# Tc00.1047053507011.150, Replication factor A protein 3 in Trypanosoma cruzi

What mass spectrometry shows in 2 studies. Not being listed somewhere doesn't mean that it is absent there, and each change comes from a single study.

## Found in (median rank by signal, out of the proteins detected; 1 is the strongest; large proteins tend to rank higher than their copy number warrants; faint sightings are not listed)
- epimastigotes  #1200 of 7500 (1 study)
- cultured cells  #1200 of 1900 (1 study)
- amastigotes  #1800 of 4700 (1 study)